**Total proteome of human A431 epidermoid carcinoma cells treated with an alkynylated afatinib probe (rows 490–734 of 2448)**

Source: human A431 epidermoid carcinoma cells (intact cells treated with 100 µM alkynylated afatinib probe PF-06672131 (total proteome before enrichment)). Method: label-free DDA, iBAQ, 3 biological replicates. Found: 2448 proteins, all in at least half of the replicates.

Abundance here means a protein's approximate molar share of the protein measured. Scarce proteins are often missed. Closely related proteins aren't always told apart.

490. LTA4H, Leukotriene A-4 hydrolase [P09960] — 0.056%
491. STOML2, Stomatin-like protein 2, mitochondrial [Q9UJZ1] — 0.056%
492. CAPN2, Calpain-2 catalytic subunit [P17655] — 0.055%
493. ILF3, Interleukin enhancer-binding factor 3 [Q12906] — 0.055%
494. GLUD1/GLUD2, Glutamate dehydrogenase 1, mitochondrial [P00367] — 0.055%
495. SERPINB2, Plasminogen activator inhibitor 2 [P05120] — 0.055%
496. CORO1C, Coronin-1C [Q9ULV4] — 0.055%
497. TMOD3, Tropomodulin-3 [Q9NYL9] — 0.055%
498. CSTF2, Cleavage stimulation factor subunit 2 [P33240] — 0.055%
499. SEPTIN9, Septin-9 [Q9UHD8] — 0.055%
500. H2BC21/H2BC3/H2BC17/…, Histone H2B type 2-E [Q16778] — 0.054%
501. AARS1, Alanine--tRNA ligase, cytoplasmic [P49588] — 0.054%
502. EEF1B2, Elongation factor 1-beta [P24534] — 0.054%
503. SHMT2, Serine hydroxymethyltransferase, mitochondrial [P34897] — 0.054%
504. RPL36, Large ribosomal subunit protein eL36 [Q9Y3U8] — 0.054%
505. H4C1, Histone H4 [P62805] — 0.054%
506. PSMD14, 26S proteasome non-ATPase regulatory subunit 14 [O00487] — 0.054%
507. PSMC3, 26S proteasome regulatory subunit 6A [P17980] — 0.054%
508. ELOC, Elongin-C [Q15369] — 0.054%
509. HNRNPAB, Heterogeneous nuclear ribonucleoprotein A/B [Q99729] — 0.054%
510. RPS6, Small ribosomal subunit protein eS6 [P62753] — 0.054%
511. CLIC4, Chloride intracellular channel protein 4 [Q9Y696] — 0.053%
512. MBNL1, Muscleblind-like protein 1 [Q9NR56] — 0.053%
513. ALDOA, Fructose-bisphosphate aldolase A [P04075] — 0.053%
514. HADHB, Trifunctional enzyme subunit beta, mitochondrial [P55084] — 0.053%
515. PARP1, Poly [ADP-ribose] polymerase 1 [P09874] — 0.053%
516. VDAC3, Non-selective voltage-gated ion channel VDAC3 [Q9Y277] — 0.053%
517. TPD52, Tumor protein D52 [P55327] — 0.053%
518. EIF4G1, Eukaryotic translation initiation factor 4 gamma 1 [Q04637] — 0.053%
519. TPM4, Tropomyosin alpha-4 chain [P67936] — 0.053%
520. PSMB4, Proteasome subunit beta type-4 [P28070] — 0.053%
521. CDC37, Hsp90 co-chaperone Cdc37 [Q16543] — 0.053%
522. DDX39A, ATP-dependent RNA helicase DDX39A [O00148] — 0.053%
523. RPL4, Large ribosomal subunit protein uL4 [P36578] — 0.052%
524. H3-5/H3C15/H3-4/…, Histone H3.3C [Q6NXT2] — 0.052%
525. LRRC59, Leucine-rich repeat-containing protein 59 [Q96AG4] — 0.052%
526. RPS24, Small ribosomal subunit protein eS24 [P62847] — 0.052%
527. IGF2BP2, Insulin-like growth factor 2 mRNA-binding protein 2 [Q9Y6M1] — 0.052%
528. MARS1, Methionine--tRNA ligase, cytoplasmic [P56192] — 0.052%
529. DNAJB1, DnaJ homolog subfamily B member 1 [P25685] — 0.052%
530. CD47, Leukocyte surface antigen CD47 [Q08722] — 0.051%
531. DNAJC7, DnaJ homolog subfamily C member 7 [Q99615] — 0.051%
532. GNPDA1, Glucosamine-6-phosphate deaminase 1 [P46926] — 0.051%
533. CUTA, Protein CutA [O60888] — 0.051%
534. CA2, Carbonic anhydrase 2 [P00918] — 0.051%
535. UQCRC2, Cytochrome b-c1 complex subunit 2, mitochondrial [P22695] — 0.051%
536. OTUB1, Ubiquitin thioesterase OTUB1 [Q96FW1] — 0.05%
537. PDHB, Pyruvate dehydrogenase E1 component subunit beta, mitochondrial [P11177] — 0.05%
538. NAXE, NAD(P)H-hydrate epimerase [Q8NCW5] — 0.05%
539. PUF60, Poly(U)-binding-splicing factor PUF60 [Q9UHX1] — 0.05%
540. ATP5F1C, ATP synthase F(1) complex subunit gamma, mitochondrial [P36542] — 0.05%
541. PDCD10, Programmed cell death protein 10 [Q9BUL8] — 0.05%
542. SRM, Spermidine synthase [P19623] — 0.05%
543. UFM1, Ubiquitin-fold modifier 1 [P61960] — 0.05%
544. CSTA, Cystatin-A [P01040] — 0.05%
545. UQCRC1, Cytochrome b-c1 complex subunit 1, mitochondrial [P31930] — 0.05%
546. ATP2A2, Sarcoplasmic/endoplasmic reticulum calcium ATPase 2 [P16615] — 0.05%
547. ESD, S-formylglutathione hydrolase [P10768] — 0.05%
548. ILF2, Interleukin enhancer-binding factor 2 [Q12905] — 0.049%
549. DDX17, Probable ATP-dependent RNA helicase DDX17 [Q92841] — 0.049%
550. EFTUD2, 116 kDa U5 small nuclear ribonucleoprotein component [Q15029] — 0.049%
551. RALB/RALA, Ras-related protein Ral-B [P11234] — 0.049%
552. RPL6, Large ribosomal subunit protein eL6 [Q02878] — 0.049%
553. ADK, Adenosine kinase [P55263] — 0.049%
554. NRAS/KRAS/HRAS, GTPase NRas [P01111] — 0.048%
555. CYRIB, CYFIP-related Rac1 interactor B [Q9NUQ9] — 0.048%
556. RBX1, E3 ubiquitin-protein ligase RBX1 [P62877] — 0.048%
557. DCTPP1, dCTP pyrophosphatase 1 [Q9H773] — 0.048%
558. SEPTIN2, Septin-2 [Q15019] — 0.048%
559. MCM3, DNA replication licensing factor MCM3 [P25205] — 0.048%
560. WDR1, WD repeat-containing protein 1 [O75083] — 0.048%
561. PLEC, Plectin [Q15149] — 0.048%
562. NSFL1C, NSFL1 cofactor p47 [Q9UNZ2] — 0.048%
563. NUDT21, Cleavage and polyadenylation specificity factor subunit 5 [O43809] — 0.048%
564. RPL34, Large ribosomal subunit protein eL34 [P49207] — 0.048%
565. ALDH9A1, 4-trimethylaminobutyraldehyde dehydrogenase [P49189] — 0.048%
566. TMED5, Transmembrane emp24 domain-containing protein 5 [Q9Y3A6] — 0.048%
567. AKR1A1, Aldo-keto reductase family 1 member A1 [P14550] — 0.048%
568. KARS1, Lysine--tRNA ligase [Q15046] — 0.047%
569. EPRS1, Bifunctional glutamate/proline--tRNA ligase [P07814] — 0.047%
570. PFDN6, Prefoldin subunit 6 [O15212] — 0.047%
571. KRT86/KRT81/KRT83/…, Keratin, type II cuticular Hb6 [O43790] — 0.047%
572. BLVRB, Flavin reductase (NADPH) [P30043] — 0.047%
573. TGM2, Protein-glutamine gamma-glutamyltransferase 2 [P21980] — 0.047%
574. FXR1, RNA-binding protein FXR1 [P51114] — 0.047%
575. POLR1C, DNA-directed RNA polymerases I and III subunit RPAC1 [O15160] — 0.047%
576. TXNDC5, Thioredoxin domain-containing protein 5 [Q8NBS9] — 0.047%
577. SRI, Sorcin [P30626] — 0.047%
578. FH, Fumarate hydratase, mitochondrial [P07954] — 0.047%
579. ATP5PB, ATP synthase peripheral stalk subunit b, mitochondrial [P24539] — 0.046%
580. KRT17, Keratin, type I cytoskeletal 17 [Q04695] — 0.046%
581. NIT2, Omega-amidase NIT2 [Q9NQR4] — 0.046%
582. SH3GLB1, Endophilin-B1 [Q9Y371] — 0.046%
583. MRTO4, mRNA turnover protein 4 homolog [Q9UKD2] — 0.046%
584. AHCYL1/AHCYL2, S-adenosylhomocysteine hydrolase-like protein 1 [O43865] — 0.046%
585. SLC25A24, Mitochondrial adenyl nucleotide antiporter SLC25A24 [Q6NUK1] — 0.046%
586. TRMT112, Multifunctional methyltransferase subunit TRM112-like protein [Q9UI30] — 0.045%
587. ATG3, Ubiquitin-like-conjugating enzyme ATG3 [Q9NT62] — 0.045%
588. GSPT1, Eukaryotic peptide chain release factor GTP-binding subunit ERF3A [P15170] — 0.045%
589. ADSS2, Adenylosuccinate synthetase isozyme 2 [P30520] — 0.044%
590. SEPTIN7, Septin-7 [Q16181] — 0.044%
591. HEBP1, Heme-binding protein 1 [Q9NRV9] — 0.044%
592. PMM2, Phosphomannomutase 2 [O15305] — 0.044%
593. SF3B5, Splicing factor 3B subunit 5 [Q9BWJ5] — 0.044%
594. CBX1, Chromobox protein homolog 1 [P83916] — 0.044%
595. TXNRD1, Thioredoxin reductase 1, cytoplasmic [Q16881] — 0.044%
596. PPM1G, Protein phosphatase 1G [O15355] — 0.044%
597. EIF4H, Eukaryotic translation initiation factor 4H [Q15056] — 0.043%
598. ITGB1, Integrin beta-1 [P05556] — 0.043%
599. EWSR1, RNA-binding protein EWS [Q01844] — 0.043%
600. DNAJA1, DnaJ homolog subfamily A member 1 [P31689] — 0.043%
601. RPL32, Large ribosomal subunit protein eL32 [P62910] — 0.043%
602. PCNP, PEST proteolytic signal-containing nuclear protein [Q8WW12] — 0.043%
603. CAV1, Caveolin-1 [Q03135] — 0.043%
604. NAPA, Alpha-soluble NSF attachment protein [P54920] — 0.043%
605. PSMD9, 26S proteasome non-ATPase regulatory subunit 9 [O00233] — 0.043%
606. GFUS, GDP-L-fucose synthase [Q13630] — 0.043%
607. KYAT3, Kynurenine--oxoglutarate transaminase 3 [Q6YP21] — 0.043%
608. SSBP1, Single-stranded DNA-binding protein, mitochondrial [Q04837] — 0.043%
609. EHD4, EH domain-containing protein 4 [Q9H223] — 0.043%
610. PSMB7, Proteasome subunit beta type-7 [Q99436] — 0.042%
611. FARSB, Phenylalanine--tRNA ligase beta subunit [Q9NSD9] — 0.042%
612. PTRHD1, Putative peptidyl-tRNA hydrolase PTRHD1 [Q6GMV3] — 0.042%
613. SF3B3, Splicing factor 3B subunit 3 [Q15393] — 0.042%
614. SNRPA, U1 small nuclear ribonucleoprotein A [P09012] — 0.042%
615. MSN, Moesin [P26038] — 0.042%
616. RHOC, Rho-related GTP-binding protein RhoC [P08134] — 0.042%
617. EIF3J, Eukaryotic translation initiation factor 3 subunit J [O75822] — 0.042%
618. HEXB, Beta-hexosaminidase subunit beta [P07686] — 0.042%
619. ARPC2, Actin-related protein 2/3 complex subunit 2 [O15144] — 0.042%
620. BOLA2, BolA-like protein 2 [Q9H3K6] — 0.041%
621. SF3B6, Splicing factor 3B subunit 6 [Q9Y3B4] — 0.041%
622. SH3BGRL3, SH3 domain-binding glutamic acid-rich-like protein 3 [Q9H299] — 0.041%
623. UCHL3, Ubiquitin carboxyl-terminal hydrolase isozyme L3 [P15374] — 0.041%
624. MCM5, DNA replication licensing factor MCM5 [P33992] — 0.041%
625. ACADVL, Very long-chain specific acyl-CoA dehydrogenase, mitochondrial [P49748] — 0.041%
626. HYOU1, Hypoxia up-regulated protein 1 [Q9Y4L1] — 0.041%
627. COX5A, Cytochrome c oxidase subunit 5A, mitochondrial [P20674] — 0.041%
628. ANXA11, Annexin A11 [P50995] — 0.04%
629. HINT1, Adenosine 5'-monophosphoramidase HINT1 [P49773] — 0.04%
630. TFG, Protein TFG [Q92734] — 0.04%
631. RALY, RNA-binding protein Raly [Q9UKM9] — 0.04%
632. PSMG1, Proteasome assembly chaperone 1 [O95456] — 0.04%
633. TOMM40, Mitochondrial import receptor subunit TOM40 homolog [O96008] — 0.04%
634. LIMA1, LIM domain and actin-binding protein 1 [Q9UHB6] — 0.04%
635. RPL13A, Large ribosomal subunit protein uL13 [P40429] — 0.04%
636. BAX, Apoptosis regulator BAX [Q07812] — 0.04%
637. GSS, Glutathione synthetase [P48637] — 0.04%
638. GET3, ATPase GET3 [O43681] — 0.04%
639. SERPINB6, Serpin B6 [P35237] — 0.04%
640. IFI35, Interferon-induced 35 kDa protein [P80217] — 0.039%
641. UBE2V2, Ubiquitin-conjugating enzyme E2 variant 2 [Q15819] — 0.039%
642. DDB1, DNA damage-binding protein 1 [Q16531] — 0.039%
643. SPCS3, Signal peptidase complex subunit 3 [P61009] — 0.039%
644. XPO5, Exportin-5 [Q9HAV4] — 0.039%
645. ETHE1, Persulfide dioxygenase ETHE1, mitochondrial [O95571] — 0.039%
646. FABP5, Fatty acid-binding protein 5 [Q01469] — 0.039%
647. MRPL41, Large ribosomal subunit protein mL41 [Q8IXM3] — 0.039%
648. RBM14, RNA-binding protein 14 [Q96PK6] — 0.038%
649. CAPN1, Calpain-1 catalytic subunit [P07384] — 0.038%
650. SNRPN/SNRPB, Small nuclear ribonucleoprotein-associated protein N [P63162] — 0.038%
651. LAP3, Cytosol aminopeptidase [P28838] — 0.038%
652. TMED10, Transmembrane emp24 domain-containing protein 10 [P49755] — 0.038%
653. ARPC3, Actin-related protein 2/3 complex subunit 3 [O15145] — 0.038%
654. CSNK2A1/CSNK2A3, Casein kinase II subunit alpha [P68400] — 0.038%
655. EEF1E1, Eukaryotic translation elongation factor 1 epsilon-1 [O43324] — 0.038%
656. NDRG3, Protein NDRG3 [Q9UGV2] — 0.038%
657. EEF1A2, Elongation factor 1-alpha 2 [Q05639] — 0.038%
658. FEN1, Flap endonuclease 1 [P39748] — 0.038%
659. SRSF9, Serine/arginine-rich splicing factor 9 [Q13242] — 0.038%
660. SEPTIN11, Septin-11 [Q9NVA2] — 0.038%
661. SND1, Staphylococcal nuclease domain-containing protein 1 [Q7KZF4] — 0.038%
662. AIFM1, Apoptosis-inducing factor 1, mitochondrial [O95831] — 0.038%
663. CAND1, Cullin-associated NEDD8-dissociated protein 1 [Q86VP6] — 0.038%
664. FKBP3, Peptidyl-prolyl cis-trans isomerase FKBP3 [Q00688] — 0.038%
665. VPS26A, Vacuolar protein sorting-associated protein 26A [O75436] — 0.037%
666. VBP1, Prefoldin subunit 3 [P61758] — 0.037%
667. ABRACL, Costars family protein ABRACL [Q9P1F3] — 0.037%
668. LMNB2, Lamin-B2 [Q03252] — 0.037%
669. SNRPD2, Small nuclear ribonucleoprotein Sm D2 [P62316] — 0.037%
670. GFM1, Elongation factor G, mitochondrial [Q96RP9] — 0.037%
671. RPL8, Large ribosomal subunit protein uL2 [P62917] — 0.037%
672. SCP2, Sterol carrier protein 2 [P22307] — 0.037%
673. XPO1, Exportin-1 [O14980] — 0.037%
674. PSMD12, 26S proteasome non-ATPase regulatory subunit 12 [O00232] — 0.037%
675. DAZAP1, DAZ-associated protein 1 [Q96EP5] — 0.037%
676. PPP2CA, Serine/threonine-protein phosphatase 2A catalytic subunit alpha isoform [P67775] — 0.037%
677. TOMM7, Mitochondrial import receptor subunit TOM7 homolog [Q9P0U1] — 0.037%
678. IDI1, Isopentenyl-diphosphate Delta-isomerase 1 [Q13907] — 0.037%
679. HK1, Hexokinase-1 [P19367] — 0.037%
680. MCM4, DNA replication licensing factor MCM4 [P33991] — 0.037%
681. CD2AP, CD2-associated protein [Q9Y5K6] — 0.037%
682. RBBP4, Histone-binding protein RBBP4 [Q09028] — 0.037%
683. BZW1, eIF5-mimic protein 2 [Q7L1Q6] — 0.036%
684. MAT2B, Methionine adenosyltransferase 2 subunit beta [Q9NZL9] — 0.036%
685. TIAL1, Nucleolysin TIAR [Q01085] — 0.036%
686. ADRM1, Proteasomal ubiquitin receptor ADRM1 [Q16186] — 0.036%
687. SAE1, SUMO-activating enzyme subunit 1 [Q9UBE0] — 0.036%
688. MCM7, DNA replication licensing factor MCM7 [P33993] — 0.036%
689. COPB2, Coatomer subunit beta' [P35606] — 0.036%
690. PFDN1, Prefoldin subunit 1 [O60925] — 0.036%
691. TCEA1, Transcription elongation factor A protein 1 [P23193] — 0.036%
692. POLE3, DNA polymerase epsilon subunit 3 [Q9NRF9] — 0.035%
693. CDV3, Protein CDV3 homolog [Q9UKY7] — 0.035%
694. COPZ1, Coatomer subunit zeta-1 [P61923] — 0.035%
695. UPF1, Regulator of nonsense transcripts 1 [Q92900] — 0.035%
696. EIF3D, Eukaryotic translation initiation factor 3 subunit D [O15371] — 0.035%
697. DHX15, ATP-dependent RNA helicase DHX15 [O43143] — 0.035%
698. SEC61A1, Protein transport protein Sec61 subunit alpha isoform 1 [P61619] — 0.035%
699. PFDN5, Prefoldin subunit 5 [Q99471] — 0.035%
700. DNAJA2, DnaJ homolog subfamily A member 2 [O60884] — 0.035%
701. TTLL12, Tubulin--tyrosine ligase-like protein 12 [Q14166] — 0.035%
702. ATOX1, Copper transport protein ATOX1 [O00244] — 0.034%
703. YTHDF2, YTH domain-containing family protein 2 [Q9Y5A9] — 0.034%
704. RAB18, Ras-related protein Rab-18 [Q9NP72] — 0.034%
705. DDX1, ATP-dependent RNA helicase DDX1 [Q92499] — 0.034%
706. ANXA5, Annexin A5 [P08758] — 0.034%
707. TRAP1, Heat shock protein 75 kDa, mitochondrial [Q12931] — 0.034%
708. ANXA4, Annexin A4 [P09525] — 0.034%
709. PSMA2, Proteasome subunit alpha type-2 [P25787] — 0.034%
710. TK1, Thymidine kinase, cytosolic [P04183] — 0.033%
711. ANXA7, Annexin A7 [P20073] — 0.033%
712. CHCHD3, MICOS complex subunit MIC19 [Q9NX63] — 0.033%
713. ARCN1, Coatomer subunit delta [P48444] — 0.033%
714. CSNK2B, Casein kinase II subunit beta [P67870] — 0.033%
715. NOSIP, Nitric oxide synthase-interacting protein [Q9Y314] — 0.033%
716. CAD, Multifunctional protein CAD [P27708] — 0.033%
717. PSMD5, 26S proteasome non-ATPase regulatory subunit 5 [Q16401] — 0.033%
718. KPNA6, Importin subunit alpha-7 [O60684] — 0.033%
719. ACP1, Low molecular weight phosphotyrosine protein phosphatase [P24666] — 0.033%
720. SLIRP, SRA stem-loop-interacting RNA-binding protein, mitochondrial [Q9GZT3] — 0.033%
721. ALDH18A1, Delta-1-pyrroline-5-carboxylate synthase [P54886] — 0.033%
722. TNPO1, Transportin-1 [Q92973] — 0.033%
723. PYM1, Partner of Y14 and mago [Q9BRP8] — 0.033%
724. SRSF6, Serine/arginine-rich splicing factor 6 [Q13247] — 0.033%
725. RPS13, Small ribosomal subunit protein uS15 [P62277] — 0.033%
726. NDUFA5, NADH dehydrogenase [ubiquinone] 1 alpha subcomplex subunit 5 [Q16718] — 0.033%
727. UMPS, Uridine 5'-monophosphate synthase [P11172] — 0.033%
728. SERPINH1, Serpin H1 [P50454] — 0.033%
729. RCC2, Protein RCC2 [Q9P258] — 0.032%
730. QARS1, Glutamine--tRNA ligase [P47897] — 0.032%
731. DPY30, Protein dpy-30 homolog [Q9C005] — 0.032%
732. DENR, Density-regulated protein [O43583] — 0.032%
733. SOD2, Superoxide dismutase [Mn], mitochondrial [P04179] — 0.032%
734. BTF3, Transcription factor BTF3 [P20290] — 0.032%